# Proteins in cerebrospinal fluid extracellular vesicles from dogs with drug-responsive idiopathic epilepsy

Cerebrospinal fluid was collected from dogs at the onset of naturally occurring idiopathic epilepsy, before any antiseizure medication was given. The dogs were then treated and followed for at least a year, and these are the ones whose seizures came under control with medication. Extracellular vesicles were isolated from the fluid by ultrafiltration followed by size-exclusion chromatography.

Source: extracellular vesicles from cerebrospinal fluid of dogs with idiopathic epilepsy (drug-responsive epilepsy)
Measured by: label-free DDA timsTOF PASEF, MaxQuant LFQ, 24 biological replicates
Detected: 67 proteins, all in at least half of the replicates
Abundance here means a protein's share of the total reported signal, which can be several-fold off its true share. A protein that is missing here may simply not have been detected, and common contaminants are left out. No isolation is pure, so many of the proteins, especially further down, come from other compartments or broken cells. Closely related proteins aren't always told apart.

gene name,accession,protein name,amount (%),seen in
ALB,A0A8C0P0P8,Albumin,56,24/24
APOE,P18649,Apolipoprotein E,16,24/24
CANT1,A0A8C0RWJ2,Galectin-3-binding protein,4.3,24/24
CLU,P25473,Clusterin,2.7,24/24
TTR,A0A8P0NZD9,Transthyretin,2.2,22/24
VCAN,A0A8I3P874,Versican core protein,1.8,24/24
GSN,A0A8I3P8B2,Gelsolin,1.5,24/24
APOA1,P02648,Apolipoprotein A-I,1.4,24/24
AGT,A0A8C0LVA7,Angiotensinogen,1.4,23/24
APOD,A0A8C0PAS7,Apolipoprotein D,0.72,23/24
FBLN1,A0A8C0MGL9,Fibulin-1,0.67,24/24
MFGE8,A0A8I3RT41,Milk fat globule EGF and factor V/VIII domain containing,0.61,23/24
PRNP,L0ETE1,Major prion protein,0.58,23/24
AHSG,A0A8I3PIK8,Alpha-2-HS-glycoprotein,0.55,21/24
THY1,A0A8I3NQP0,Thy-1 membrane glycoprotein,0.52,24/24
CD59,A0A8C0JVK8,MAC-inhibitory protein,0.52,23/24
RPS27A,A0A8C0TKY2,Ubiquitin-like domain-containing protein,0.49,22/24
LOC481722,A0A8I3NQ63,C4a anaphylatoxin,0.42,23/24
ACTB,O18840,"Actin, cytoplasmic 1",0.38,23/24
PLTP,A0A8I3NVH9,Phospholipid transfer protein,0.36,21/24
LOC477072,A0A8C0MKY4,Serotransferrin,0.34,23/24
FN1,A0A8P0NG16,Fibronectin,0.26,23/24
PRDX1,A0A8C0KVJ8,Peroxiredoxin-1,0.24,18/24
A0A8C0SZ77,A0A8C0SZ77,Ig-like domain-containing protein,0.22,24/24
C3,A0A8C0NYP3,Complement C3,0.21,23/24
EFEMP1,A0A8I3NN55,EGF containing fibulin extracellular matrix protein 1,0.2,20/24
A2M,A0A8I3QH15,Alpha-2-macroglobulin,0.19,24/24
TUBB4B,A0A8I3PJ87,Tubulin beta chain,0.16,22/24
VNN1,Q9TSX8,Pantetheinase,0.14,18/24
SERPING1,A0A8C0QT19,Serpin family G member 1,0.14,16/24
NCAM1,A0A8C0MWL1,Neural cell adhesion molecule 1,0.14,23/24
NELL2,A0A8C0K9H6,Protein kinase C-binding protein NELL2,0.13,14/24
PROS1,A0A8P0NB28,Vitamin K-dependent protein S,0.13,18/24
IGHM,A0A8I3P587,Ig-like domain-containing protein,0.13,18/24
ANXA2,Q6TEQ7,Annexin A2,0.13,23/24
KNG1,A0A8I3PCU2,Kininogen 1,0.12,19/24
C7,A0A8C0KGR6,Complement C7,0.12,18/24
TPI1,P54714,Triosephosphate isomerase,0.11,19/24
FABP5,A0A8I3NS19,Fatty acid-binding protein 5,0.11,16/24
GPM6A,A0A8C0LDU3,Neuronal membrane glycoprotein M6-a,0.11,16/24
FBLN2,A0A8P0TL19,Fibulin 2,0.11,18/24
A0A8C0QWH3,A0A8C0QWH3,Ig-like domain-containing protein,0.098,12/24
FBLN5,A0A8P0ND12,Fibulin-5,0.094,15/24
SERPIND1,A0A8C0TCZ2,Serpin domain-containing protein,0.081,13/24
ATP1A1,A0A8C0SD89,Sodium/potassium-transporting ATPase subunit alpha,0.076,19/24
LOC607874,A0A8I3QNP3,Uncharacterized protein,0.072,19/24
APOA4,E2RE76,Apolipoprotein A-IV,0.068,20/24
SERPINA3,A0A8C0MX71,Serpin domain-containing protein,0.062,14/24
PARP6,A0A8C0RMD4,Pyruvate kinase,0.058,16/24
RBP4,A0A8I3PAG4,Plasma retinol-binding protein,0.056,16/24
SEBOX,A0A8I3N025,Vitronectin,0.053,12/24
SPARCL1,A0A8C0PLI7,SPARC like 1,0.053,12/24
A0A8P0NLQ2,A0A8P0NLQ2,Cadherin domain-containing protein,0.052,15/24
GAPDH,Q28259,Glyceraldehyde-3-phosphate dehydrogenase,0.051,15/24
F2Z4N2,F2Z4N2,Histone H4,0.046,14/24
LOC610636,A0A8C0TTK7,Tubulin alpha chain,0.046,19/24
DSC1b,G9C8M9,Desmocollin 1,0.042,16/24
PCOLCE,A0A8I3MHG0,Procollagen C-endopeptidase enhancer,0.038,14/24
PCSK1N,A0A8C0L3K9,Proprotein convertase subtilisin/kexin type 1 inhibitor,0.036,15/24
LOC119873859,A0A8C0SFV4,Heat shock cognate 71 kDa protein,0.034,19/24
EFEMP2,A0A8C0SRT0,EGF-like domain-containing protein,0.033,12/24
KRT127,A0A8P0TEV7,IF rod domain-containing protein,0.032,21/24
C2,A0A8C0PL29,Complement C2,0.032,12/24
A0A8I3P2N6,A0A8I3P2N6,Ig-like domain-containing protein,0.029,14/24
GC,A0A8I3NFJ3,Vitamin D-binding protein,0.025,13/24
F2,A0A8C0R3Y4,Prothrombin,0.016,12/24
ITIH1,A0A8P0PH19,Inter-alpha-trypsin inhibitor heavy chain 1,0.0092,12/24

Albumin and apolipoprotein E lead the list, followed by galectin-3-binding protein, clusterin and transthyretin, which shows that abundant soluble proteins of cerebrospinal fluid co-purify with the vesicles. Nervous-system membrane proteins such as Thy-1, prion protein, NCAM1 and neuronal glycoprotein M6-a also appear. Plasma proteins such as complement C3 and alpha-2-macroglobulin point to some contribution from blood.